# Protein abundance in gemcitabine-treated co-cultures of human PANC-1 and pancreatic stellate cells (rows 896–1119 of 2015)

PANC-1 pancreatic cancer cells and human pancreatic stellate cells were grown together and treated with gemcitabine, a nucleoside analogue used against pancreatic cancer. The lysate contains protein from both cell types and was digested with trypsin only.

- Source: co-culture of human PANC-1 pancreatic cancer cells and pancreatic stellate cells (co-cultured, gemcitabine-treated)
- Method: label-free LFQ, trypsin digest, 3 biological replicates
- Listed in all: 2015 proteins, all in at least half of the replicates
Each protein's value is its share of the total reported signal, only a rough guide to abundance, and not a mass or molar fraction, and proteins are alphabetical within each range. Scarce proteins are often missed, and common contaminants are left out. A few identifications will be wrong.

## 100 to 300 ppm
- ABCE1, ATP-binding cassette sub-family E member 1 [P61221]
- ABCF2, ATP-binding cassette sub-family F member 2 [Q9UG63]
- ABI1, Abl interactor 1 [Q8IZP0]
- ACADM, Medium-chain specific acyl-CoA dehydrogenase, mitochondrial [P11310]
- ACOT13, Acyl-coenzyme A thioesterase 13 [Q9NPJ3]
- ADIRF, Adipogenesis regulatory factor [Q15847]
- ADRM1, Proteasomal ubiquitin receptor ADRM1 [Q16186]
- ADSS2, Adenylosuccinate synthetase isozyme 2 [P30520]
- AGR2, Anterior gradient protein 2 homolog [O95994]
- AHSA1, Activator of 90 kDa heat shock protein ATPase homolog 1 [O95433]
- AIP, AH receptor-interacting protein [O00170]
- AKR1A1, Aldo-keto reductase family 1 member A1 [P14550]
- AKR1B1, Aldo-keto reductase family 1 member B1 [P15121]
- AKR7A2/AKR7L, Aflatoxin B1 aldehyde reductase member 2 [O43488]
- AP2A2, AP-2 complex subunit alpha-2 [O94973]
- AP2M1, AP-2 complex subunit mu [Q96CW1]
- AP3B1, AP-3 complex subunit beta-1 [O00203]
- ARFIP1, Arfaptin-1 [P53367]
- ARHGAP1, Rho GTPase-activating protein 1 [Q07960]
- ASNS, Asparagine synthetase [glutamine-hydrolyzing] [P08243]
- ATXN10, Ataxin-10 [Q9UBB4]
- BAIAP2, BAR/IMD domain-containing adapter protein 2 [Q9UQB8]
- BID, BH3-interacting domain death agonist [P55957]
- BLMH, Bleomycin hydrolase [Q13867]
- CA8, Carbonic anhydrase-related protein [P35219]
- CAPN1, Calpain-1 catalytic subunit [P07384]
- CBFB, Core-binding factor subunit beta [Q13951]
- CCS, Copper chaperone for superoxide dismutase [O14618]
- CHMP2A, Charged multivesicular body protein 2a [O43633]
- CKS2, Cyclin-dependent kinases regulatory subunit 2 [P33552]
- CLIP1, CAP-Gly domain-containing linker protein 1 [P30622]
- COPS2, COP9 signalosome complex subunit 2 [P61201]
- COPS4, COP9 signalosome complex subunit 4 [Q9BT78]
- COPS5, COP9 signalosome complex subunit 5 [Q92905]
- COPZ1, Coatomer subunit zeta-1 [P61923]
- CPNE3, Copine-3 [O75131]
- CPSF6, Cleavage and polyadenylation specificity factor subunit 6 [Q16630]
- CRK, Adapter molecule crk [P46108]
- CSNK2B, Casein kinase II subunit beta [P67870]
- CTNND1, Catenin delta-1 [O60716]
- CTSZ, Cathepsin Z [Q9UBR2]
- CYRIB, CYFIP-related Rac1 interactor B [Q9NUQ9]
- DCTD, Deoxycytidylate deaminase [P32321]
- DCTN1, Dynactin subunit 1 [Q14203]
- DDX39A, ATP-dependent RNA helicase DDX39A [O00148]
- DDX46, Probable ATP-dependent RNA helicase DDX46 [Q7L014]
- DEK, Protein DEK [P35659]
- DFFA, DNA fragmentation factor subunit alpha [O00273]
- DLST, Dihydrolipoyllysine-residue succinyltransferase component of 2-oxoglutarate dehydrogenase complex, mitochondrial [P36957]
- DNAJA1, DnaJ homolog subfamily A member 1 [P31689]
- DNAJA2, DnaJ homolog subfamily A member 2 [O60884]
- DNAJC9, DnaJ homolog subfamily C member 9 [Q8WXX5]
- DNM1L, Dynamin-1-like protein [O00429]
- DNM2, Dynamin-2 [P50570]
- DRG1, Developmentally-regulated GTP-binding protein 1 [Q9Y295]
- DYNLRB1, Dynein light chain roadblock-type 1 [Q9NP97]
- EIF2A, Eukaryotic translation initiation factor 2A [Q9BY44]
- EIF3M, Eukaryotic translation initiation factor 3 subunit M [Q7L2H7]
- EPB41L2, Band 4.1-like protein 2 [O43491]
- ERP44, Endoplasmic reticulum resident protein 44 [Q9BS26]
- FAH, Fumarylacetoacetase [P16930]
- FAHD1, Oxaloacetate tautomerase FAHD1, mitochondrial [Q6P587]
- FUBP3, Far upstream element-binding protein 3 [Q96I24]
- GALE, UDP-glucose 4-epimerase [Q14376]
- GATD3, Glutamine amidotransferase-like class 1 domain-containing protein 3, mitochondrial [P0DPI2]
- GCLM, Glutamate--cysteine ligase regulatory subunit [P48507]
- GCSH, Glycine cleavage system H protein, mitochondrial [P23434]
- GGCT, Gamma-glutamylcyclotransferase [O75223]
- GMFB, Glia maturation factor beta [P60983]
- GNE, Bifunctional UDP-N-acetylglucosamine 2-epimerase/N-acetylmannosamine kinase [Q9Y223]
- GSS, Glutathione synthetase [P48637]
- GTF2I, General transcription factor II-I [P78347]
- H2AZ2/H2AZ1, Histone H2A.V [Q71UI9]
- HAT1, Histone acetyltransferase type B catalytic subunit [O14929]
- HDAC1, Histone deacetylase 1 [Q13547]
- HDGFL2, Hepatoma-derived growth factor-related protein 2 [Q7Z4V5]
- HEBP2, Heme-binding protein 2 [Q9Y5Z4]
- HEXIM1, Protein HEXIM1 [O94992]
- HINT2, Adenosine 5'-monophosphoramidase HINT2 [Q9BX68]
- HK1, Hexokinase-1 [P19367]
- HNRNPC/HNRNPCL4/HNRNPCL1/…, Heterogeneous nuclear ribonucleoproteins C1/C2 [P07910]
- HNRNPR, Heterogeneous nuclear ribonucleoprotein R [O43390]
- HNRNPUL1, Heterogeneous nuclear ribonucleoprotein U-like protein 1 [Q9BUJ2]
- HPCAL1, Hippocalcin-like protein 1 [P37235]
- HTATSF1, 17S U2 SnRNP complex component HTATSF1 [O43719]
- HYPK, Huntingtin-interacting protein K [Q9NX55]
- IARS1, Isoleucine--tRNA ligase, cytoplasmic [P41252]
- IARS2, Isoleucine--tRNA ligase, mitochondrial [Q9NSE4]
- ILK, Scaffold protein ILK [Q13418]
- ITPA, Inosine triphosphate pyrophosphatase [Q9BY32]
- KLC1, Kinesin light chain 1 [Q07866]
- KPNA2, Importin subunit alpha-1 [P52292]
- KRT7, Keratin, type II cytoskeletal 7 [P08729]
- LAMP1, Lysosome-associated membrane glycoprotein 1 [P11279]
- LIMS1/LIMS2, LIM and senescent cell antigen-like-containing domain protein 1 [P48059]
- LRPAP1, Alpha-2-macroglobulin receptor-associated protein [P30533]
- LSM12, Protein LSM12 [Q3MHD2]
- LUC7L3, Luc7-like protein 3 [O95232]
- MAP2K1, Dual specificity mitogen-activated protein kinase kinase 1 [Q02750]
- MBNL1, Muscleblind-like protein 1 [Q9NR56]
- MCM2, DNA replication licensing factor MCM2 [P49736]
- MCM3, DNA replication licensing factor MCM3 [P25205]
- MCM4, DNA replication licensing factor MCM4 [P33991]
- MCM5, DNA replication licensing factor MCM5 [P33992]
- ME1, NADP-dependent malic enzyme [P48163]
- ME2, NAD-dependent malic enzyme, mitochondrial [P23368]
- MED29, Mediator of RNA polymerase II transcription subunit 29 [Q9NX70]
- MESD, LRP chaperone MESD [Q14696]
- METAP2, Methionine aminopeptidase 2 [P50579]
- MIX23, Protein MIX23 [Q4VC31]
- MPRIP, Myosin phosphatase Rho-interacting protein [Q6WCQ1]
- MRI1, Methylthioribose-1-phosphate isomerase [Q9BV20]
- MTHFD2, Bifunctional methylenetetrahydrofolate dehydrogenase/cyclohydrolase, mitochondrial [P13995]
- MYL9, Myosin regulatory light polypeptide 9 [P24844]
- MYO6, Unconventional myosin-VI [Q9UM54]
- NAA15, N-alpha-acetyltransferase 15, NatA auxiliary subunit [Q9BXJ9]
- NES, Nestin [P48681]
- NHERF1, Na(+)/H(+) exchange regulatory cofactor NHE-RF1 [O14745]
- NPLOC4, Nuclear protein localization protein 4 homolog [Q8TAT6]
- NSF, Vesicle-fusing ATPase [P46459]
- NT5C2, Cytosolic purine 5'-nucleotidase [P49902]
- NT5DC1, 5'-nucleotidase domain-containing protein 1 [Q5TFE4]
- NT5E, 5'-nucleotidase [P21589]
- NUDCD2, NudC domain-containing protein 2 [Q8WVJ2]
- NUDT2, Bis(5'-nucleosyl)-tetraphosphatase [asymmetrical] [P50583]
- NUDT5, ADP-sugar pyrophosphatase [Q9UKK9]
- OGA, Protein O-GlcNAcase [O60502]
- P4HA2, Prolyl 4-hydroxylase subunit alpha-2 [O15460]
- PAFAH1B1, Platelet-activating factor acetylhydrolase IB subunit beta [P43034]
- PARVA, Alpha-parvin [Q9NVD7]
- PAWR, PRKC apoptosis WT1 regulator protein [Q96IZ0]
- PCBD1, Pterin-4-alpha-carbinolamine dehydratase [P61457]
- PDE5A, cGMP-specific 3',5'-cyclic phosphodiesterase [O76074]
- PDLIM2, PDZ and LIM domain protein 2 [Q96JY6]
- PEPD, Xaa-Pro dipeptidase [P12955]
- PFKL, ATP-dependent 6-phosphofructokinase, liver type [P17858]
- PHPT1, 14 kDa phosphohistidine phosphatase [Q9NRX4]
- PITPNA, Phosphatidylinositol transfer protein alpha isoform [Q00169]
- PLOD1, Procollagen-lysine,2-oxoglutarate 5-dioxygenase 1 [Q02809]
- POFUT1, GDP-fucose protein O-fucosyltransferase 1 [Q9H488]
- PPIL1, Peptidyl-prolyl cis-trans isomerase-like 1 [Q9Y3C6]
- PPME1, Protein phosphatase methylesterase 1 [Q9Y570]
- PPP1CB, Serine/threonine-protein phosphatase PP1-beta catalytic subunit [P62140]
- PPP1R12A, Protein phosphatase 1 regulatory subunit 12A [O14974]
- PPT1, Palmitoyl-protein thioesterase 1 [P50897]
- PRKAR2A, cAMP-dependent protein kinase type II-alpha regulatory subunit [P13861]
- PRMT1, Protein arginine N-methyltransferase 1 [Q99873]
- PRMT5, Protein arginine N-methyltransferase 5 [O14744]
- PRPSAP1, Phosphoribosyl pyrophosphate synthase-associated protein 1 [Q14558]
- PSMB2, Proteasome subunit beta type-2 [P49721]
- PSMB3, Proteasome subunit beta type-3 [P49720]
- PSMD10, 26S proteasome non-ATPase regulatory subunit 10 [O75832]
- PSMD12, 26S proteasome non-ATPase regulatory subunit 12 [O00232]
- PSMD13, 26S proteasome non-ATPase regulatory subunit 13 [Q9UNM6]
- PSMD9, 26S proteasome non-ATPase regulatory subunit 9 [O00233]
- PSME3, Proteasome activator complex subunit 3 [P61289]
- PUF60, Poly(U)-binding-splicing factor PUF60 [Q9UHX1]
- PYCR1, Pyrroline-5-carboxylate reductase 1, mitochondrial [P32322]
- PYCR2, Pyrroline-5-carboxylate reductase 2 [Q96C36]
- RAB10, Ras-related protein Rab-10 [P61026]
- RBBP7, Histone-binding protein RBBP7 [Q16576]
- RCC2, Protein RCC2 [Q9P258]
- RECQL, ATP-dependent DNA helicase Q1 [P46063]
- RELA, Transcription factor p65 [Q04206]
- REXO2, Oligoribonuclease, mitochondrial [Q9Y3B8]
- RGS10, Regulator of G-protein signaling 10 [O43665]
- RNPEP, Aminopeptidase B [Q9H4A4]
- RPL10A, Large ribosomal subunit protein uL1 [P62906]
- RPL13A, Large ribosomal subunit protein uL13 [P40429]
- RPL14, Large ribosomal subunit protein eL14 [P50914]
- RPL15, Large ribosomal subunit protein eL15 [P61313]
- RPL17, Large ribosomal subunit protein uL22 [P18621]
- RPL23, Large ribosomal subunit protein uL14 [P62829]
- RPL24, Large ribosomal subunit protein eL24 [P83731]
- RPL29, Large ribosomal subunit protein eL29 [P47914]
- RPL34, Large ribosomal subunit protein eL34 [P49207]
- RPL9, Large ribosomal subunit protein uL6 [P32969]
- RRM1, Ribonucleoside-diphosphate reductase large subunit [P23921]
- SAMD4B, Protein Smaug homolog 2 [Q5PRF9]
- SAP30BP, SAP30-binding protein [Q9UHR5]
- SEC23A, Protein transport protein Sec23A [Q15436]
- SEC23IP, SEC23-interacting protein [Q9Y6Y8]
- SEPTIN10, Septin-10 [Q9P0V9]
- SERPINB1, Leukocyte elastase inhibitor [P30740]
- SF3B1, Splicing factor 3B subunit 1 [O75533]
- SF3B3, Splicing factor 3B subunit 3 [Q15393]
- SF3B4, Splicing factor 3B subunit 4 [Q15427]
- SH3GL1, Endophilin-A2 [Q99961]
- SH3GLB1, Endophilin-B1 [Q9Y371]
- SHTN1, Shootin-1 [A0MZ66]
- SKIC8, Superkiller complex protein 8 [Q9GZS3]
- SLK, STE20-like serine/threonine-protein kinase [Q9H2G2]
- SMARCC2, SWI/SNF complex subunit SMARCC2 [Q8TAQ2]
- SMC2, Structural maintenance of chromosomes protein 2 [O95347]
- SMC4, Structural maintenance of chromosomes protein 4 [Q9NTJ3]
- SNRNP200, U5 small nuclear ribonucleoprotein 200 kDa helicase [O75643]
- SNX1, Sorting nexin-1 [Q13596]
- SPARC, SPARC [P09486]
- SRM, Spermidine synthase [P19623]
- SRP19, Signal recognition particle 19 kDa protein [P09132]
- SRP72, Signal recognition particle subunit SRP72 [O76094]
- SZRD1, SUZ RNA-binding domain-containing [Q7Z422]
- TARDBP, TAR DNA-binding protein 43 [Q13148]
- TAX1BP3, Tax1-binding protein 3 [O14907]
- TES, Testin [Q9UGI8]
- THBS1, Thrombospondin-1 [P07996]
- TIAL1/TIA1, Nucleolysin TIAR [Q01085]
- TIPRL, TIP41-like protein [O75663]
- TNS3, Tensin-3 [Q68CZ2]
- TPP1, Tripeptidyl-peptidase 1 [O14773]
- TRIR, Telomerase RNA component interacting RNase [Q9BQ61]
- TSFM, Elongation factor Ts, mitochondrial [P43897]
- TSN, Translin [Q15631]
- TTC1, Tetratricopeptide repeat protein 1 [Q99614]
- TWF1, Twinfilin-1 [Q12792]
- UBA6, Ubiquitin-like modifier-activating enzyme 6 [A0AVT1]
- UBAP2L, Ubiquitin-associated protein 2-like [Q14157]
- UBL5, Ubiquitin-like protein 5 [Q9BZL1]
- UFC1, Ubiquitin-fold modifier-conjugating enzyme 1 [Q9Y3C8]
- VAPA, Vesicle-associated membrane protein-associated protein A [Q9P0L0]
- VPS4B, Vacuolar protein sorting-associated protein 4B [O75351]
- YKT6, Synaptobrevin homolog YKT6 [O15498]
- ZPR1, Zinc finger protein ZPR1 [O75312]
- ZRANB2, Zinc finger Ran-binding domain-containing protein 2 [O95218]